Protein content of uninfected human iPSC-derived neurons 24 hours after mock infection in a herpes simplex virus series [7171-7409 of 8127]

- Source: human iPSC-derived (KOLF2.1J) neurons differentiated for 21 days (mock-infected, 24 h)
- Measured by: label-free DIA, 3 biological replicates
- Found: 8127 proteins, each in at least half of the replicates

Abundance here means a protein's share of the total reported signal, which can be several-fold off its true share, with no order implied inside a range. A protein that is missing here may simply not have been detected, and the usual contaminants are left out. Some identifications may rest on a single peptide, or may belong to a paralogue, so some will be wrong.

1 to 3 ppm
ABCB9 (ABC-type oligopeptide transporter ABCB9); ABT1 (Activator of basal transcription 1); ACAD11 (Acyl-CoA dehydrogenase family member 11); ADAM17 (Disintegrin and metalloproteinase domain-containing protein 17); ADAMTS5 (A disintegrin and metalloproteinase with thrombospondin motifs 5); ADAMTSL1 (ADAMTS-like protein 1); ADRA2A (Alpha-2A adrenergic receptor); AFG1L (AFG1-like ATPase); ALKBH7 (Alpha-ketoglutarate-dependent dioxygenase alkB homolog 7, mitochondrial); ALKBH8 (tRNA (carboxymethyluridine(34)-5-O)-methyltransferase ALKBH8); AMBRA1 (Activating molecule in BECN1-regulated autophagy protein 1).
AMIGO3 (Amphoterin-induced protein 3); ANKRD16 (Ankyrin repeat domain-containing protein 16); ARHGAP26 (Rho GTPase-activating protein 26); ARHGEF9 (Rho guanine nucleotide exchange factor 9); ARMCX6 (Protein ARMCX6); ARNT2 (Aryl hydrocarbon receptor nuclear translocator 2); ASIC4 (Acid-sensing ion channel 4); ASNSD1 (Asparagine synthetase domain-containing protein 1); ATF7/ATF2 (Cyclic AMP-dependent transcription factor ATF-7); ATG4A (Cysteine protease ATG4A); ATG4D (Cysteine protease ATG4D).
ATP13A3 (Polyamine-transporting ATPase 13A3); AURKC/AURKB (Aurora kinase C); BAP1 (Ubiquitin carboxyl-terminal hydrolase BAP1); BARGIN/SH3BP1 (Bargin); BCORL1 (BCL-6 corepressor-like protein 1); BORCS6 (BLOC-1-related complex subunit 6); BRI3 (Membrane protein BRI3); BRINP2 (BMP/retinoic acid-inducible neural-specific protein 2); BSDC1 (BSD domain-containing protein 1); BTBD1/BTBD2 (BTB/POZ domain-containing protein 1); BTBD10 (BTB/POZ domain-containing protein 10).
C19orf47 (Uncharacterized protein C19orf47); C1orf50 (Uncharacterized protein C1orf50); C5orf24 (UPF0461 protein C5orf24); CAAP1 (Caspase activity and apoptosis inhibitor 1); CACHD1 (VWFA and cache domain-containing protein 1); CACTIN (Splicing factor Cactin); CCDC136 (Coiled-coil domain-containing protein 136); CCDC71L (Coiled-coil domain-containing protein 71L); CCDC90B (Coiled-coil domain-containing protein 90B, mitochondrial); CFAP418 (Cilia- and flagella-associated protein 418); CHAF1B (Chromatin assembly factor 1 subunit B).
CHGB (Secretogranin-1); CHRNA5 (Neuronal acetylcholine receptor subunit alpha-5); CIC (Protein capicua homolog); CILP2 (Cartilage intermediate layer protein 2); CIR1 (Corepressor interacting with RBPJ 1); CLK2 (Dual specificity protein kinase CLK2); CMTR2 (Cap-specific mRNA (nucleoside-2'-O-)-methyltransferase 2); CNOT6L (CCR4-NOT transcription complex subunit 6-like); COMMD6 (COMM domain-containing protein 6); COQ7 (NADPH-dependent 3-demethoxyubiquinone 3-hydroxylase, mitochondrial); CRIPT (Cysteine-rich PDZ-binding protein).
DLL4 (Delta-like protein 4); DMAC2 (Distal membrane-arm assembly complex protein 2); DRD2 (D(2) dopamine receptor); DYNC2I1 (Cytoplasmic dynein 2 intermediate chain 1); ECT2 (Protein ECT2); EGFR (Epidermal growth factor receptor); EIF2D (Eukaryotic translation initiation factor 2D); ELP4 (Elongator complex protein 4); EMC10 (ER membrane protein complex subunit 10); EPC2 (Enhancer of polycomb homolog 2); EPS8 (Epidermal growth factor receptor kinase substrate 8).
ERCC6L (DNA excision repair protein ERCC-6-like); ETNK2 (Ethanolamine kinase 2); EZH1 (Histone-lysine N-methyltransferase EZH1); FABP7 (Fatty acid-binding protein, brain); FAM131B (Protein FAM131B); FAM185A (Protein FAM185A); FAM200B (Protein FAM200B); FAM241A (Uncharacterized protein FAM241A); FBXL17 (F-box/LRR-repeat protein 17); FGGY (FGGY carbohydrate kinase domain-containing protein); FSTL4 (Follistatin-related protein 4).
GLRA2 (Glycine receptor subunit alpha-2); GOLGA5 (Golgin subfamily A member 5); GPATCH11 (G patch domain-containing protein 11); GRM4 (Metabotropic glutamate receptor 4); GTPBP8 (GTP-binding protein 8); HAPLN1 (Hyaluronan and proteoglycan link protein 1); HAUS6 (HAUS augmin-like complex subunit 6); HCN1 (Potassium/sodium hyperpolarization-activated cyclic nucleotide-gated channel 1); HS3ST1 (Heparan sulfate glucosamine 3-O-sulfotransferase 1); HS6ST2 (Heparan-sulfate 6-O-sulfotransferase 2); HSCB (Iron-sulfur cluster co-chaperone protein HscB).
IFFO2/IFFO1 (Intermediate filament family orphan 2); IFI16 (Gamma-interferon-inducible protein 16); IFT57 (Intraflagellar transport protein 57 homolog); JAK2 (Tyrosine-protein kinase JAK2); JPH3 (Junctophilin-3); KCNH7 (Voltage-gated inwardly rectifying potassium channel KCNH7); KCTD3 (BTB/POZ domain-containing protein KCTD3); KDM8 (Bifunctional peptidase and arginyl-hydroxylase JMJD5); KIF3C (Kinesin-like protein KIF3C); KIF4A (Chromosome-associated kinesin KIF4A); LPIN2 (Phosphatidate phosphatase LPIN2).
LRATD2 (Protein LRATD2); LRFN4 (Leucine-rich repeat and fibronectin type-III domain-containing protein 4); LRIG1/LRIG3 (Leucine-rich repeats and immunoglobulin-like domains protein 1); LRRC73 (Leucine-rich repeat-containing protein 73); LSM11 (U7 snRNA-associated Sm-like protein LSm11); LZTS3 (Leucine zipper putative tumor suppressor 3); MANBAL (Protein MANBAL); MARCHF6 (E3 ubiquitin-protein ligase MARCHF6); MARF1 (Meiosis regulator and mRNA stability factor 1); MATCAP1 (Microtubule-associated tyrosine carboxypeptidase 1); MBD4 (Methyl-CpG-binding domain protein 4).
MEF2A/MEF2D/MEF2C (Myocyte-specific enhancer factor 2A); MFSD9 (Major facilitator superfamily domain-containing protein 9); MIEF2 (Mitochondrial dynamics protein MID49); MKRN1 (E3 ubiquitin-protein ligase makorin-1); MPPE1 (Metallophosphoesterase 1); MRNIP (MRN complex-interacting protein); MTCL1 (Microtubule cross-linking factor 1); MTRF1 (Peptide chain release factor 1, mitochondrial); NANOS1 (Nanos homolog 1); NAT1 (Arylamine N-acetyltransferase 1); NFAT5 (Nuclear factor of activated T-cells 5).
NGDN (Neuroguidin); NHERF1 (Na(+)/H(+) exchange regulatory cofactor NHE-RF1); NID1 (Nidogen-1); NRN1 (Neuritin); NTN3 (Netrin-3); NUCB2 (Nucleobindin-2); NUDT8 (Mitochondrial coenzyme A diphosphatase NUDT8); NYNRIN (Protein NYNRIN); OBI1 (ORC ubiquitin ligase 1); PARP4 (Protein mono-ADP-ribosyltransferase PARP4); PCDHB16 (Protocadherin beta-16).
PCDHGB7 (Protocadherin gamma-B7); PDCD7 (Programmed cell death protein 7); PDZD7 (PDZ domain-containing protein 7); PEX19 (Peroxisomal biogenesis factor 19); PHF12 (PHD finger protein 12); PIGN (GPI ethanolamine phosphate transferase 1); PLOD2 (Procollagen-lysine,2-oxoglutarate 5-dioxygenase 2); PNISR (Arginine/serine-rich protein PNISR); POGLUT3 (Protein O-glucosyltransferase 3); PPP2R3A/PPP2R3B (Serine/threonine-protein phosphatase 2A regulatory subunit B'' subunit alpha); PPP4R4 (Serine/threonine-protein phosphatase 4 regulatory subunit 4).
PRDM11 (PR domain-containing protein 11); PRDM14 (PR domain zinc finger protein 14); PRRT3 (Proline-rich transmembrane protein 3); PRTG (Protogenin); PUSL1 (tRNA pseudouridine synthase-like 1); PWWP3A (PWWP domain-containing DNA repair factor 3A); PYROXD1 (Pyridine nucleotide-disulfide oxidoreductase domain-containing protein 1); QSOX1 (Sulfhydryl oxidase 1); R3HDM2 (R3H domain-containing protein 2); RAB26 (Ras-related protein Rab-26); RAB43 (Ras-related protein Rab-43).
RAB5IF (GEL complex subunit OPTI); RCBTB2 (RCC1 and BTB domain-containing protein 2); RENBP (N-acylglucosamine 2-epimerase); RFFL (E3 ubiquitin-protein ligase rififylin); RFTN1 (Raftlin); RFX5 (DNA-binding protein RFX5); RNASEH2B (Ribonuclease H2 subunit B); RND2 (Rho-related GTP-binding protein RhoN); RNF139 (E3 ubiquitin-protein ligase RNF139); RPL22L1 (Ribosomal protein eL22-like); RPUSD4 (Pseudouridylate synthase RPUSD4, mitochondrial).
RTL1 (Retrotransposon-like protein 1); SC5D (Lathosterol oxidase); SCARB1 (Scavenger receptor class B member 1); SCN7A (Sodium channel protein type 7 subunit alpha); SECISBP2L (Selenocysteine insertion sequence-binding protein 2-like); SELENOS (Selenoprotein S); SEMA3F (Semaphorin-3F); SEMA6B (Semaphorin-6B); SENP6 (Sentrin-specific protease 6); SESN1 (Sestrin-1); SFRP2 (Secreted frizzled-related protein 2).
SFT2D3 (Vesicle transport protein SFT2C); SLC24A2 (Sodium/potassium/calcium exchanger 2); SLC25A21 (Mitochondrial 2-oxodicarboxylate carrier); SLC26A2 (Sulfate transporter); SLC29A4 (Equilibrative nucleoside transporter 4); SLC7A11 (Cystine/glutamate transporter); SLC9A9 (Sodium/hydrogen exchanger 9); SLITRK5 (SLIT and NTRK-like protein 5); SMPD2 (Sphingomyelin phosphodiesterase 2); SPAG5 (Sperm-associated antigen 5); SPATA2 (Spermatogenesis-associated protein 2).
SPIN2B/SPIN2A (Spindlin-2B); SPRED2 (Sprouty-related, EVH1 domain-containing protein 2); SPRYD3 (SPRY domain-containing protein 3); SRRM3 (Serine/arginine repetitive matrix protein 3); STARD3 (StAR-related lipid transfer protein 3); STXBP2 (Syntaxin-binding protein 2); SUV39H2 (Histone-lysine N-methyltransferase SUV39H2); TADA1 (Transcriptional adapter 1); TAF1C (TATA box-binding protein-associated factor RNA polymerase I subunit C); TAF1L/TAF1 (Transcription initiation factor TFIID subunit 1-like); TAF7 (Transcription initiation factor TFIID subunit 7).
TATDN2 (3'-5' RNA nuclease TATDN2); TCTN3 (Tectonic-3); TENM1 (Teneurin-1); TFDP1/TFDP2 (Transcription factor Dp-1); THAP9 (DNA transposase THAP9); THTPA (Thiamine-triphosphatase); TOPBP1 (DNA topoisomerase 2-binding protein 1); TPBG (Trophoblast glycoprotein); TRIM65 (E3 ubiquitin-protein ligase TRIM65); TSPAN4 (Tetraspanin-4); TTC3 (E3 ubiquitin-protein ligase TTC3).
TYW1 (S-adenosyl-L-methionine-dependent tRNA 4-demethylwyosine synthase TYW1); UNKL (Putative E3 ubiquitin-protein ligase UNKL); USP38 (Ubiquitin carboxyl-terminal hydrolase 38); VAMP1 (Vesicle-associated membrane protein 1); VAMP4 (Vesicle-associated membrane protein 4); VCPKMT (Protein N-lysine methyltransferase METTL21D); VHL (von Hippel-Lindau disease tumor suppressor); VPS37B (Vacuolar protein sorting-associated protein 37B); WDR24 (GATOR2 complex protein WDR24); WFIKKN1 (WAP, Kazal, immunoglobulin, Kunitz and NTR domain-containing protein 1); YAF2 (YY1-associated factor 2).
YJU2B (Probable splicing factor YJU2B); ZBED5 (Zinc finger BED domain-containing protein 5); ZBTB16 (Zinc finger and BTB domain-containing protein 16); ZC3H6 (Zinc finger CCCH domain-containing protein 6); ZFP30 (Zinc finger protein 30 homolog); ZFP37 (Zinc finger protein 37 homolog); ZFP62 (Zinc finger protein 62 homolog); ZIC4/ZIC3/ZIC5/… (Zinc finger protein ZIC 4); ZMYM1 (Zinc finger MYM-type protein 1); ZNF189 (Zinc finger protein 189); ZNF451 (E3 SUMO-protein ligase ZNF451).
ZNF581 (Zinc finger protein 581); ZNF592 (Zinc finger protein 592); ZNF608 (Zinc finger protein 608); ZNF644 (Zinc finger protein 644); ZNF668 (Zinc finger protein 668); ZNF791 (Zinc finger protein 791); ZRSR2P1/ZRSR2 (U2 small nuclear ribonucleoprotein auxiliary factor 35 kDa subunit-related protein 1); ZSWIM9 (Uncharacterized protein ZSWIM9).